# Pyrimidine/purine nucleoside phosphorylase (ppnP), Escherichia coli [P0C037]

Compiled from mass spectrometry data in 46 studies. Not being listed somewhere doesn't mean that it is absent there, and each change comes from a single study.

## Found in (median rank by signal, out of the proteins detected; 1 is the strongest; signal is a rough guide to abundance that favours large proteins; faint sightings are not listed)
biofilm [no. 500 of 2100 (2 studies, 280 to 730)]
cultured cells (Escherichia coli with Escherichia phage hildybeyeler) [no. 600 of 2400 (1 study)]
cultured cells (Escherichia coli with Eggerthella lenta) [no. 580 of 1300 (1 study)]
cultured cells [no. 740 of 1900 (40 studies, middle half 510 to 950)]
adhered cells [no. 580 of 1000 (1 study)]

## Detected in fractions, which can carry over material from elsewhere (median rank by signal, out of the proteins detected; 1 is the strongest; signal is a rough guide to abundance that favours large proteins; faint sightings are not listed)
cultured cells, insoluble fraction [no. 340 of 2200 (1 study)]
cultured cells, soluble fraction [no. 530 of 2100 (1 study)]

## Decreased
Escherichia coli MG1655 cells grown in LB; dnaKJ deletion vs wild type: 2.4× (n=2)
Escherichia coli W3110 Δrha cells carrying a rhamnose-inducible expression vector, grown in LB; periplasmic hGH production (OmpA signal peptide) vs empty vector: quantified only in empty vector (n=3)
Escherichia coli W3110 Δrha cells carrying a rhamnose-inducible expression vector, grown in LB; periplasmic hGH production (PhoA signal peptide) vs empty vector: quantified only in empty vector (n=3)
Escherichia coli K-12 MG1655 cells grown in MOPS glucose minimal medium; aerobic vs anaerobic growth, wild type: 1.6× (n=3)
soluble fraction of E. coli delta metC cells grown in minimal medium to stationary phase; Resc4 expression vs natural metC expression: 1.6× (n=3)